Mrps5, Small ribosomal subunit protein uS5m, Mus musculus [Q99N87] (entries 1 to 153 of 307)

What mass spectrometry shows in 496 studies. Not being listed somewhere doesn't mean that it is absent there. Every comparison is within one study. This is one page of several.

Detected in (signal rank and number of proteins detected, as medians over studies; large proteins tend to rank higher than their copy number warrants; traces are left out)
- osteoclasts	rank 490 of 3400 (1 study)
- kidney tubules	rank 680 of 6100 (2 studies, 660 to 700)
- KP-1 cells	rank 600 of 3600 (1 study)
- colon epithelium (Mus musculus with Citrobacter rodentium)	rank 890 of 6300 (1 study)
- intestinal crypts	rank 770 of 4100 (1 study)
- J774A.1 cells	rank 1100 of 5900 (1 study)
- cardiomyocytes	rank 900 of 3900 (2 studies, 640 to 1200)
- Hepa 1-6 cells	rank 1200 of 6100 (2 studies, 760 to 1600)
- LLC cells	rank 1100 of 5500 (1 study)
- C2C12 cells	rank 1200 of 6100 (2 studies, 590 to 1800)
- Neuro-2a cells	rank 1300 of 6900 (3 studies, 1300 to 1500)
- tenocytes	rank 1300 of 6200 (1 study)
- BMA3.1A7 cells	rank 1200 of 5500 (1 study)
- cancer-associated fibroblasts	rank 1300 of 5500 (1 study)
- B16-F10 cells	rank 1500 of 7400 (1 study)
- immortalized macrophages	rank 1000 of 3400 (2 studies, 800 to 1300)
- MEF cells	rank 1300 of 5100 (1 study)
- primary neurons	rank 1700 of 9200 (1 study)
- Th17 cells	rank 1400 of 6000 (1 study)
- quadriceps muscle	rank 1200 of 4200 (2 studies, 750 to 1600)
- intestinal organoids	rank 1400 of 5300 (2 studies, 1100 to 1600)
- brown adipose tissue	rank 1300 of 4500 (10 studies, middle half 1100 to 1400)
- small cell lung cancer cells	rank 1400 of 5700 (1 study)
- left ventricle	rank 1400 of 4900 (4 studies, 1100 to 1500)
- N9 microglia	rank 1600 of 6300 (1 study)
- IMG microglial cells	rank 1700 of 7700 (2 studies, 1200 to 2300)
- NSC-34 cells	rank 1600 of 6300 (1 study)
- B16 cells	rank 1500 of 5600 (1 study)
- small intestine epithelium	rank 1300 of 4200 (2 studies, 1000 to 1600)
- RAW264.7 cells	rank 1400 of 5100 (4 studies, 1100 to 2100)
- small intestine	rank 1600 of 6000 (2 studies, 1200 to 1900)
- right ventricle	rank 1400 of 4900 (3 studies, 1300 to 1500)
- heart left ventricle	rank 1300 of 4200 (5 studies, 440 to 1700)
- KPK cells	rank 1200 of 3700 (1 study)
- activated CD4+ T cells	rank 1400 of 4600 (2 studies, 1300 to 1500)
- ML-1 cells	rank 1700 of 7000 (1 study)
- gastric epithelial cells	rank 1400 of 4400 (1 study)
- LM3 cells	rank 1600 of 5800 (1 study)
- lung adenocarcinoma cells	rank 1600 of 5500 (1 study)
- left atrium	rank 1600 of 5300 (2 studies, 1500 to 1600)
- intestinal epithelial cells	rank 1800 of 7300 (1 study)
- mIMCD-3 cells	rank 1500 of 5100 (2 studies, 1200 to 1900)
- adipose tissue	rank 1800 of 6500 (1 study)
- oocytes	rank 1500 of 4700 (2 studies, 1200 to 1800)
- hematopoietic progenitor cells	rank 1800 of 6600 (1 study)
- right atrium	rank 1700 of 5500 (2 studies, 1600 to 1800)
- colon epithelial cells	rank 1600 of 4700 (5 studies, 710 to 3100)
- anterior presomitic mesoderm	rank 2000 of 7500 (1 study)
- diaphragm	rank 1800 of 6100 (1 study)
- muscle-tendon junction	rank 1400 of 3400 (1 study)
- somites	rank 2000 of 7500 (1 study)
- fibroblasts	rank 1900 of 6400 (2 studies, 1500 to 2300)
- Hoxb8 progenitor cells	rank 1700 of 4800 (1 study)
- heart	rank 1600 of 4100 (27 studies, middle half 1200 to 1900)
- frontal cortex	rank 1600 of 4200 (1 study)
- hepatocytes	rank 1700 of 4900 (4 studies, 840 to 2100)
- reprogrammed hepatocytes	rank 1500 of 3800 (1 study)
- primary myoblasts	rank 1800 of 5000 (2 studies, 1200 to 2300)
- tibialis anterior muscle	rank 1400 of 3000 (1 study)
- kidney	rank 1800 of 5200 (23 studies, middle half 1600 to 2000)
- large intestine	rank 2200 of 7300 (1 study)
- MH22a cells	rank 2000 of 6300 (1 study)
- Th2 cells	rank 2200 of 7200 (2 studies, 1600 to 2700)
- pluripotent stem cells	rank 2200 of 7000 (1 study)
- dentate gyrus	rank 1800 of 4700 (1 study)
- posterior presomitic mesoderm	rank 2200 of 7400 (1 study)
- jejunum	rank 1900 of 5400 (3 studies, 1700 to 2900)
- immortalized bone marrow-derived macrophages	rank 1700 of 4400 (5 studies, 980 to 2700)
- lymph node T cells	rank 2200 of 7000 (1 study)
- hepatoma cells	rank 2400 of 8600 (1 study)
- Y1 cells	rank 1500 of 3400 (1 study)
- C2C12 myotubes	rank 1600 of 3700 (4 studies, 520 to 2200)
- soleus muscle	rank 1800 of 4900 (4 studies, 1200 to 2100)
- CD8+ T cells	rank 2200 of 6600 (13 studies, middle half 1900 to 2600)
- neural stem cells	rank 2200 of 6500 (2 studies, 2000 to 2400)
- gastruloids	rank 1900 of 5000 (1 study)
- gastrocnemius muscle	rank 1800 of 4100 (3 studies, 710 to 2200)
- Purkinje cells	rank 1400 of 2600 (1 study)
- pancreatic cancer organoids	rank 2000 of 5100 (1 study)
- cardiac outflow tract	rank 2200 of 6200 (1 study)
- stomach	rank 2400 of 7700 (3 studies, 2000 to 3300)
- liver	rank 2000 of 5200 (70 studies, middle half 1600 to 2200)
- paw skin	rank 2300 of 6900 (2 studies, 970 to 3700)
- embryonic stem cells	rank 2000 of 5000 (25 studies, middle half 1600 to 2100)
- leukemia stem cells	rank 2200 of 6100 (2 studies, 2000 to 2400)
- colon absorptive progenitor cells	rank 1100 of 1600 (1 study)
- kidney medullary cells	rank 1800 of 4200 (1 study)
- cortical neurons	rank 2200 of 5800 (6 studies, 1400 to 3600)
- spinal cord stem cell cultures	rank 2000 of 4900 (1 study)
- blood progenitor cells	rank 2600 of 8300 (1 study)
- RIL-175 cells	rank 1200 of 1900 (1 study)
- MII oocytes	rank 2100 of 5200 (2 studies, 1900 to 2300)
- embryonic fibroblasts	rank 2400 of 6400 (19 studies, middle half 1900 to 2600)
- skeletal muscle	rank 1800 of 3700 (10 studies, middle half 1600 to 2100)
- muscle stem cells	rank 2300 of 5900 (2 studies, 1700 to 2800)
- NIH-3T3 cells	rank 2200 of 5300 (6 studies, 1900 to 3700)
- activated B cells	rank 2600 of 7800 (2 studies, 2000 to 3300)
- naive CD4+ T cells	rank 1900 of 4200 (2 studies, 1900 to 2000)
- Ba/F3 cells	rank 2200 of 5300 (2 studies)
- muscle	rank 1800 of 3500 (1 study)
- naive CD8+ T cells	rank 2100 of 4700 (2 studies, 2000 to 2200)
- T cells	rank 2600 of 6800 (2 studies, 2300 to 2900)
- BV-2 cells	rank 2500 of 6200 (3 studies, 2300 to 3600)
- CGR8 cells	rank 2400 of 6000 (1 study)
- colon	rank 2200 of 4800 (7 studies, 1200 to 4200)
- thymus	rank 2800 of 7800 (3 studies, 2100 to 2800)
- gonadal adipose tissue	rank 2500 of 6400 (1 study)
- glomerulus	rank 2300 of 5100 (4 studies, 910 to 3800)
- thalamus	rank 3000 of 8800 (1 study)
- activated splenocytes	rank 2300 of 5000 (1 study)
- neuroblastoma tumor	rank 2900 of 8200 (2 studies, 2800 to 3000)
- colon (Mus musculus with Citrobacter rodentium)	rank 2200 of 4700 (1 study)
- late 2-cell embryo	rank 2300 of 5200 (2 studies, 2200 to 2400)
- subcutaneous adipose tissue	rank 3000 of 8700 (1 study)
- primary hepatocytes	rank 2300 of 4900 (2 studies, 1800 to 2800)
- ovary	rank 2800 of 6900 (2 studies, 2700 to 2800)
- bEnd.3 cells	rank 2400 of 5300 (2 studies, 2200 to 2600)
- cultured hippocampal neurons	rank 2200 of 4400 (1 study)
- CLU177 cells	rank 2200 of 4100 (1 study)
- AML12 cells	rank 2200 of 4100 (3 studies, 1900 to 2400)
- B cells	rank 2800 of 6500 (3 studies, 2300 to 3600)
- macrophages	rank 2600 of 5500 (2 studies, 2400 to 2700)
- intestine	rank 3000 of 7600 (3 studies, 1300 to 4300)
- spleen	rank 3100 of 7800 (8 studies, middle half 2600 to 3600)
- embryo head	rank 3000 of 7400 (1 study)
- blastocyst	rank 2300 of 4400 (3 studies, 1400 to 2600)
- cortical astrocytes	rank 2800 of 6500 (1 study)
- embryo	rank 2700 of 5700 (1 study)
- preCFU-E bone marrow progenitors	rank 2400 of 4400 (1 study)
- Paneth cells	rank 2400 of 4600 (1 study)
- induced regulatory T cells	rank 2200 of 3800 (1 study)
- pre-B cells	rank 2000 of 3100 (1 study)
- fetal liver HSPCs	rank 2200 of 3800 (1 study)
- olfactory bulb	rank 2600 of 5200 (2 studies, 1800 to 3400)
- cytotoxic T cells	rank 2900 of 6600 (5 studies, 2300 to 3100)
- Pfa1 embryonic fibroblasts	rank 1900 of 2800 (1 study)
- spermatogonia	rank 2800 of 5900 (2 studies, 2200 to 3400)
- visceral adipose tissue	rank 3400 of 8700 (1 study)
- CD4+ T cells	rank 3100 of 7100 (6 studies, 1800 to 4600)
- liver-recruited macrophages	rank 2500 of 4600 (1 study)
- late 1-cell embryo	rank 2700 of 5200 (2 studies, 2000 to 3300)
- cortico-hippocampal neurons	rank 2300 of 4000 (1 study)
- proximal colon	rank 2900 of 5900 (1 study)
- cecum	rank 2400 of 4200 (1 study)
- cerebral cortex	rank 3100 of 6800 (7 studies, 2700 to 4300)
- head	rank 2900 of 5800 (1 study)
- striatum	rank 3100 of 6700 (4 studies, 2800 to 4800)
- forebrain	rank 3300 of 7600 (1 study)
- distal colon	rank 2900 of 6000 (1 study)
- Hoxb8-derived neutrophils	rank 2400 of 3900 (1 study)
- spinal cord neural stem cells	rank 2800 of 5400 (1 study)
- dorsal root ganglion	rank 3400 of 7900 (3 studies, 1600 to 3500)
- Paneth cells (Mus musculus with Salmonella enterica)	rank 2600 of 4600 (1 study)